# Proteins enriched in a denser buoyant versus a dense gradient fraction of Phytophthora infestans mycelial extract (rows 1–206 of 1651)

A cleared extract of Phytophthora infestans mycelium was concentrated on an iodixanol cushion and floated up a density gradient, which separates membrane vesicles from free protein. The line carries two secreted effectors tagged with mCherry and mCitrine, which mark the vesicle-containing fractions. The densest of those vesicle fractions is compared here with a dense fraction that holds few vesicles.

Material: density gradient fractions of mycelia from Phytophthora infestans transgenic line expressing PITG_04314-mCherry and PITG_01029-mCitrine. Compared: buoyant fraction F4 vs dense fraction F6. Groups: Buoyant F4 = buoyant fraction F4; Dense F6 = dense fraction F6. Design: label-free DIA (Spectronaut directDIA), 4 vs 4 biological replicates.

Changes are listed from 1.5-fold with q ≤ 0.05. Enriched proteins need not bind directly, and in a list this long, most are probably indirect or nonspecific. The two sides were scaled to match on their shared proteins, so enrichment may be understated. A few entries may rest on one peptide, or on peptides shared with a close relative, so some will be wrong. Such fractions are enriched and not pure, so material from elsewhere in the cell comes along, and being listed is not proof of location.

Of 5320 proteins compared, 1651 were enriched.

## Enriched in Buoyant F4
* conserved hypothetical protein (PITG_05497); 600x, 4/4 agree, q=0.0004
* Mitochondrial Tricarboxylate Carrier (MTC) Family (PITG_00562); 380x, 4/4 agree, q=0.0002
* beta-glucan synthesis-associated protein, putative (PITG_20868); 300x, 4/4 agree, q=0.0001
* conserved hypothetical protein (PITG_05177); 220x, 4/4 agree, q=4e-05
* conserved hypothetical protein (PITG_02906); 180x, 4/4 agree, q=0.006
* conserved hypothetical protein (PITG_10098); 170x, 4/4 agree, q=0.0001
* MtN3-like protein (PITG_12872); 160x, 2/2 agree, q=0.0009
* calcineurin-like phosphoesterase, putative (PITG_02770); 150x, 4/4 agree, q=9e-05
* conserved hypothetical protein (PITG_13185); 140x, 4/4 agree, q=6e-05
* dysferlin-like protein (PITG_02021); 130x, 4/4 agree, q=8e-05
* conserved hypothetical protein (PITG_05103); 120x, 4/4 agree, q=0.0009
* mitogen-activated protein kinase, putative (PITG_17361); 120x, 3/3 agree, q=0.0002
* conserved hypothetical protein (PITG_06170); 98x, 4/4 agree, q=0.0002
* conserved hypothetical protein (PITG_18017); 97x, 4/4 agree, q=0.0001
* ATP-binding Cassette (ABC) Superfamily (PITG_01370); 96x, 4/4 agree, q=0.0001
* phosphoinositol transporter (PITG_04680); 94x, 4/4 agree, q=0.0002
* conserved hypothetical protein (PITG_01926); 91x, 4/4 agree, q=0.0002
* ATP-binding Cassette (ABC) Superfamily (PITG_07715); 91x, 4/4 agree, q=0.0006
* NPP1-like protein (PITG_16866); 89x, 4/4 agree, q=0.0004
* conserved hypothetical protein (PITG_05193); 88x, 4/4 agree, q=0.0003
* hypothetical protein (PITG_13682); 88x, 4/4 agree, q=0.0002
* Drug/Metabolite Transporter (DMT) Superfamily (PITG_08571); 87x, 4/4 agree, q=0.0006
* vesicle-associated membrane protein, putative (PITG_03166); 86x, 4/4 agree, q=7e-05
* transmembrane protein, putative (PITG_16684); 85x, 2/2 agree, q=0.003
* conserved hypothetical protein (PITG_05198); 81x, 4/4 agree, q=0.0002
* conserved hypothetical protein (PITG_07008); 80x, 4/4 agree, q=0.0001
* ATP-binding Cassette (ABC) Superfamily (PITG_07716); 80x, 4/4 agree, q=0.0002
* conserved hypothetical protein (PITG_18543); 77x, 4/4 agree, q=0.0002
* phosphatidylinositol-4-phosphate-5-kinase (PIPK-D7/GPCR-PIPK) (PITG_13677); 77x, 4/4 agree, q=0.0002
* conserved hypothetical protein (PITG_17145); 76x, 4/4 agree, q=0.0001
* conserved hypothetical protein (PITG_10886); 75x, 4/4 agree, q=0.0001
* conserved hypothetical protein (PITG_12980); 75x, 4/4 agree, q=0.0001
* conserved hypothetical protein (PITG_07939); 74x, 4/4 agree, q=9e-05
* conserved hypothetical protein (PITG_13042); 73x, 4/4 agree, q=3e-05
* protein kinase, putative (PITG_08967); 72x, 4/4 agree, q=8e-05
* conserved hypothetical protein (PITG_08801); 71x, 4/4 agree, q=0.0002
* Major Facilitator Superfamily (MFS) (PITG_00209); 71x, 4/4 agree, q=0.0003
* conserved hypothetical protein (PITG_05592); 70x, 4/4 agree, q=5e-05
* conserved hypothetical protein (PITG_02371); 70x, 4/4 agree, q=0.0001
* ATP-binding Cassette (ABC) Superfamily (PITG_05211); 70x, 4/4 agree, q=0.0001
* conserved hypothetical protein (PITG_19469); 70x, 4/4 agree, q=0.0003
* conserved hypothetical protein (PITG_12308); 69x, 4/4 agree, q=0.0002
* transmembrane protein, putative (PITG_18235); 69x, 4/4 agree, q=0.0003
* serine protease family S01B, putative (PITG_03898); 69x, 4/4 agree, q=4e-05
* Amino Acid/Auxin Permease (AAAP) Family (PITG_12468); 68x, 4/4 agree, q=0.0002
* protein kinase, putative (PITG_08901); 68x, 2/2 agree, q=0.009
* ankyrin-like protein (PITG_06871); 67x, 4/4 agree, q=0.0001
* ATP-binding Cassette (ABC) Superfamily (PITG_06698); 67x, 4/4 agree, q=6e-05
* palmitoyltransferase, putative (PITG_10318); 64x, 4/4 agree, q=0.0001
* conserved hypothetical protein (PITG_13228); 64x, 4/4 agree, q=0.0001
* conserved hypothetical protein (PITG_06460); 64x, 4/4 agree, q=0.0001
* animal inward rectifier K channel (IRK-C) family protein (PITG_05291); 62x, 4/4 agree, q=0.0001
* Chloride Channel (ClC) Family (PITG_17249); 62x, 4/4 agree, q=6e-05
* conserved hypothetical protein (PITG_15642); 61x, 4/4 agree, q=9e-05
* conserved hypothetical protein (PITG_03957); 61x, 4/4 agree, q=0.0002
* vacuolar-sorting receptor, putative (PITG_00170); 60x, 4/4 agree, q=0.0001
* ubiquitin family protein, putative (PITG_02662); 59x, 4/4 agree, q=0.0005
* conserved hypothetical protein (PITG_13971); 58x, 4/4 agree, q=0.0001
* conserved hypothetical protein (PITG_15467); 58x, 4/4 agree, q=0.0002
* conserved hypothetical protein (PITG_13373); 57x, 4/4 agree, q=0.0001
* serine protease family S08A, putative (PITG_13488); 57x, 4/4 agree, q=0.0002
* conserved hypothetical protein (PITG_10183); 56x, 4/4 agree, q=0.0002
* glycoside hydrolase, putative (PITG_08435); 56x, 4/4 agree, q=0.0001
* conserved hypothetical protein (PITG_06577); 56x, 4/4 agree, q=0.0005
* UDP-N-acetylglucosamine transferase subunit, putative (PITG_01353); 55x, 4/4 agree, q=0.0001
* conserved hypothetical protein (PITG_05627); 55x, 4/4 agree, q=3e-05
* conserved hypothetical protein (PITG_03570); 55x, 4/4 agree, q=6e-05
* endothelin-converting enzyme, metalloprotease family M13, putative (PITG_10317); 53x, 4/4 agree, q=6e-05
* transmembrane protein, putative (PITG_12494); 53x, 4/4 agree, q=0.0001
* conserved hypothetical protein (PITG_09699); 52x, 4/4 agree, q=3e-05
* sulfatase-like protein (PITG_07896); 52x, 4/4 agree, q=9e-05
* conserved hypothetical protein (PITG_17997); 51x, 4/4 agree, q=0.0002
* conserved hypothetical protein (PITG_03454); 50x, 4/4 agree, q=0.005
* ATP-binding Cassette (ABC) Superfamily (PITG_11969); 50x, 4/4 agree, q=8e-05
* conserved hypothetical protein (PITG_00056); 50x, 2/2 agree, q=0.02
* hypothetical protein (PITG_01004); 50x, 4/4 agree, q=5e-05
* Sulfate Permease (SulP) Family (PITG_00694); 50x, 4/4 agree, q=0.0001
* ATP-binding Cassette (ABC) Superfamily (PITG_13122); 50x, 4/4 agree, q=4e-05
* conserved hypothetical protein (PITG_18798); 49x, 4/4 agree, q=0.0005
* mitoferrin-like protein (PITG_00023); 49x, 4/4 agree, q=0.0002
* protein kinase, putative (PITG_09665); 49x, 4/4 agree, q=0.0006
* conserved hypothetical protein (PITG_09251); 49x, 2/2 agree, q=0.004
* conserved hypothetical protein (PITG_00037); 48x, 4/4 agree, q=4e-05
* Mitochondrial Carrier (MC) Family (PITG_15571); 47x, 4/4 agree, q=0.0002
* conserved hypothetical protein (PITG_05421); 46x, 4/4 agree, q=0.0002
* GPI-anchor transamidase, putative (PITG_03522); 46x, 4/4 agree, q=9e-05
* conserved hypothetical protein (PITG_10913); 45x, 3/3 agree, q=0.0008
* conserved hypothetical protein (PITG_00501); 45x, 4/4 agree, q=0.0004
* conserved hypothetical protein (PITG_19514); 45x, 4/4 agree, q=0.0001
* hypothetical protein (PITG_01705); 45x, 4/4 agree, q=0.0002
* P-type ATPase (P-ATPase) Superfamily (PITG_13395); 45x, 4/4 agree, q=0.005
* conserved hypothetical protein (PITG_01182); 45x, 4/4 agree, q=3e-05
* conserved hypothetical protein (PITG_13927); 45x, 4/4 agree, q=0.0002
* patatin-like phospholipase, putative (PITG_09954); 45x, 4/4 agree, q=0.0009
* lipase, putative (PITG_17325); 45x, 4/4 agree, q=0.0006
* DnaJ subfamily B protein (PITG_02597); 45x, 4/4 agree, q=0.0002
* conserved hypothetical protein (PITG_13634); 44x, 4/4 agree, q=0.0001
* conserved hypothetical protein (PITG_14924); 44x, 4/4 agree, q=5e-05
* conserved hypothetical protein (PITG_11037); 44x, 4/4 agree, q=0.0001
* lysophosphatidylcholine acyltransferase, putative (PITG_18374); 44x, 4/4 agree, q=0.0007
* CASP-like protein (PITG_10993); 44x, 4/4 agree, q=8e-05
* conserved hypothetical protein (PITG_02290); 43x, 4/4 agree, q=0.0006
* glycoprotein-N-acetylgalactosamine 3-beta-galactosyltransferase, putative (PITG_08426); 43x, 4/4 agree, q=0.0001
* conserved hypothetical protein (PITG_01663); 43x, 4/4 agree, q=0.0002
* GlcNac transferase (PITG_18747); 42x, 4/4 agree, q=7e-05
* Monovalent Cation:Proton Antiporter-1 (CPA1) Family (PITG_07241); 42x, 4/4 agree, q=0.0001
* soluble calcium-activated nucleotidase, putative (PITG_20792); 41x, 4/4 agree, q=3e-05
* conserved hypothetical protein (PITG_02506); 41x, 4/4 agree, q=9e-05
* conserved hypothetical protein (PITG_00664); 41x, 4/4 agree, q=0.0001
* conserved hypothetical protein (PITG_10168); 40x, 4/4 agree, q=0.008
* putative P-type ATPase (PITG_13235); 39x, 4/4 agree, q=6e-05
* cation-transporting ATPase, putative (PITG_17606); 39x, 4/4 agree, q=0.0002
* exopolysaccharide phosphotransferase, putative (PITG_07277); 39x, 4/4 agree, q=0.0004
* conserved hypothetical protein (PITG_17703); 38x, 4/4 agree, q=0.0003
* P-type ATPase (P-ATPase) Superfamily (PITG_11139); 38x, 4/4 agree, q=0.0001
* conserved hypothetical protein (PITG_18328); 38x, 4/4 agree, q=0.0001
* sulfhydryl oxidase, putative (PITG_03910); 38x, 4/4 agree, q=0.0002
* conserved hypothetical protein (PITG_19158); 38x, 4/4 agree, q=4e-05
* mannosyl-oligosaccharide alpha-1,2-mannosidase, putative (PITG_11537); 38x, 4/4 agree, q=0.0002
* conserved hypothetical protein (PITG_02577); 37x, 4/4 agree, q=3e-05
* conserved hypothetical protein (PITG_13111); 37x, 4/4 agree, q=0.0002
* Major Facilitator Superfamily (MFS) (PITG_17952); 37x, 4/4 agree, q=0.0002
* conserved hypothetical protein (PITG_03642); 37x, 4/4 agree, q=0.0002
* conserved hypothetical protein (PITG_11705); 37x, 4/4 agree, q=0.0004
* conserved hypothetical protein (PITG_19750); 37x, 4/4 agree, q=9e-05
* ATP-binding Cassette (ABC) Superfamily (PITG_19441); 37x, 4/4 agree, q=0.0002
* conserved hypothetical protein (PITG_16775); 36x, 4/4 agree, q=0.0003
* divalent anion:Na symporter (DASS) family protein (PITG_20201); 36x, 4/4 agree, q=0.002
* tafazzin-like protein (PITG_06716); 36x, 4/4 agree, q=0.0007
* callose synthase, putative (PITG_14727); 36x, 4/4 agree, q=0.0002
* ATP-binding Cassette (ABC) Superfamily (PITG_06538); 36x, 4/4 agree, q=9e-05
* conserved hypothetical protein (PITG_02430); 36x, 4/4 agree, q=0.0004
* conserved hypothetical protein (PITG_01457); 35x, 4/4 agree, q=0.0001
* vacuolar-processing enzyme, putative (PITG_02821); 35x, 4/4 agree, q=0.0001
* conserved hypothetical protein (PITG_10889); 35x, 4/4 agree, q=0.0001
* conserved hypothetical protein (PITG_11433); 35x, 4/4 agree, q=0.0002
* exopolysaccharide phosphotransferase, putative (PITG_07276); 35x, 4/4 agree, q=0.0001
* conserved hypothetical protein (PITG_03045); 35x, 4/4 agree, q=0.001
* avrblb2 family secreted RxLR effector peptide protein, putative (PITG_04090); 35x, 4/4 agree, q=0.001
* conserved hypothetical protein (PITG_17030); 35x, 4/4 agree, q=0.0004
* conserved hypothetical protein (PITG_03970); 35x, 4/4 agree, q=0.0002
* conserved hypothetical protein (PITG_01963); 34x, 4/4 agree, q=0.001
* conserved hypothetical protein (PITG_03260); 34x, 4/4 agree, q=0.0009
* sel-1 family protein (PITG_13434); 34x, 4/4 agree, q=0.0002
* conserved hypothetical protein (PITG_01436); 34x, 4/4 agree, q=3e-05
* pantothenate kinase, putative (PITG_11733); 34x, 4/4 agree, q=0.0001
* conserved hypothetical protein (PITG_01932); 34x, 4/4 agree, q=0.0007
* tricarboxylate transporter, putative (PITG_17095); 34x, 4/4 agree, q=0.0005
* conserved hypothetical protein (PITG_18233); 34x, 4/4 agree, q=0.0006
* Zinc (Zn2)-Iron (Fe2) Permease (ZIP) Family (PITG_05386); 34x, 4/4 agree, q=0.0005
* conserved hypothetical protein (PITG_11735); 33x, 4/4 agree, q=0.0002
* conserved hypothetical protein (PITG_03303); 33x, 4/4 agree, q=4e-05
* conserved hypothetical protein (PITG_02640); 33x, 4/4 agree, q=0.0005
* cytochrome c1, mitochondrial precursor (PITG_18776); 33x, 4/4 agree, q=4e-05
* carbohydrate-binding protein, putative (PITG_02909); 33x, 4/4 agree, q=4e-05
* conserved hypothetical protein (PITG_08793); 33x, 4/4 agree, q=0.0002
* cysteine protease family C01A, putative (PITG_13074); 33x, 4/4 agree, q=0.0001
* conserved hypothetical protein (PITG_11862); 33x, 4/4 agree, q=0.0003
* protein kinase, putative (PITG_07191); 33x, 4/4 agree, q=0.0006
* Mitochondrial Carrier (MC) Family (PITG_08747); 33x, 4/4 agree, q=9e-05
* palmitoyltransferase, putative (PITG_15891); 33x, 4/4 agree, q=8e-05
* conserved hypothetical protein (PITG_10479); 33x, 4/4 agree, q=0.0007
* conserved hypothetical protein (PITG_12347); 33x, 4/4 agree, q=3e-05
* conserved hypothetical protein (PITG_15818); 32x, 4/4 agree, q=0.0002
* callose synthase, putative (PITG_03473); 32x, 4/4 agree, q=3e-05
* conserved hypothetical protein (PITG_14473); 32x, 4/4 agree, q=0.0002
* conserved hypothetical protein (PITG_02660); 32x, 4/4 agree, q=5e-05
* conserved hypothetical protein (PITG_01227); 32x, 4/4 agree, q=3e-05
* Mitochondrial Carrier (MC) Family (PITG_03417); 32x, 4/4 agree, q=0.0001
* syntaxin-like protein (PITG_09548); 32x, 4/4 agree, q=0.0006
* serine protease family S10, putative (PITG_02213); 31x, 4/4 agree, q=0.0004
* conserved hypothetical protein (PITG_16666); 31x, 4/4 agree, q=0.001
* P-type ATPase (P-ATPase) Superfamily (PITG_21022); 31x, 4/4 agree, q=0.0004
* isoamyl acetate-hydrolyzing esterase 1 (PITG_07384); 31x, 4/4 agree, q=0.0004
* vesicle-associated membrane protein, putative (PITG_14285); 31x, 4/4 agree, q=0.0008
* mitochondrial 2-oxoglutarate/malate carrier protein, putative (PITG_18171); 31x, 4/4 agree, q=0.0001
* conserved hypothetical protein (PITG_10314); 31x, 4/4 agree, q=0.0003
* cytochrome P450, putative (PITG_21523); 31x, 4/4 agree, q=0.0002
* ATP-binding Cassette (ABC) Superfamily (PITG_00882); 31x, 4/4 agree, q=6e-05
* signal peptidase complex catalytic subunit SEC11A, putative (PITG_17929); 31x, 4/4 agree, q=8e-05
* Mitochondrial Carrier (MC) Family (PITG_12563); 31x, 4/4 agree, q=0.0004
* ATP-binding Cassette (ABC) Superfamily (PITG_05815); 31x, 4/4 agree, q=0.003
* conserved hypothetical protein (PITG_09724); 31x, 4/4 agree, q=0.0006
* calcineurin-like phosphoesterase, putative (PITG_00431); 30x, 4/4 agree, q=0.002
* zinc (Zn2)-Iron (Fe2) Permease (ZIP) family (PITG_14067); 30x, 4/4 agree, q=0.005
* conserved hypothetical protein (PITG_19461); 30x, 4/4 agree, q=0.0003
* conserved hypothetical protein (PITG_13672); 30x, 4/4 agree, q=0.0005
* inositol-3,4-bisphosphate 4-phosphatase, putative (PITG_02728); 30x, 4/4 agree, q=0.0001
* sulfite oxidase, putative (PITG_12342); 30x, 4/4 agree, q=0.0001
* conserved hypothetical protein (PITG_00665); 30x, 4/4 agree, q=0.0001
* Mitochondrial Carrier (MC) Family (PITG_08578); 30x, 4/4 agree, q=5e-05

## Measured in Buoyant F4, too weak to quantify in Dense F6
* phosphatidylinositol 4-phosphate 5-kinase D3 (PIPK-D3/GPCR-PIPK) (PITG_05519); 4/4 replicates
* beta-glucan synthesis-associated protein, putative (PITG_10750); 4/4 replicates
* conserved hypothetical protein (PITG_06739); 4/4 replicates
* conserved hypothetical protein (PITG_10723); 4/4 replicates
* phospholipid-transporting ATPase, putative (PITG_15267); 4/4 replicates
* conserved hypothetical protein (PITG_01292); 4/4 replicates
* tripeptidyl-peptidase, putative (PITG_03813); 4/4 replicates
* ATP-binding Cassette (ABC) Superfamily (PITG_13558); 4/4 replicates
* conserved hypothetical protein (PITG_01817); 4/4 replicates
* Drug/Metabolite Transporter (DMT) Superfamily (PITG_06637); 4/4 replicates
* conserved hypothetical protein (PITG_13412); 4/4 replicates
* serine protease family S33, putative (PITG_15072); 4/4 replicates
* conserved hypothetical protein (PITG_07010); 4/4 replicates
* ATP-binding Cassette (ABC) Superfamily (PITG_22087); 4/4 replicates
* ATP-binding Cassette (ABC) Superfamily (PITG_02085); 4/4 replicates

Enriched proteins include a vesicle-associated membrane protein (a SNARE), a dysferlin-like protein, ABC and phosphoinositol transporters, and an NPP1-like protein, a family of necrosis-inducing secreted proteins in oomycetes. Such large folds arise mainly because many of these proteins were barely detected in the dense fraction.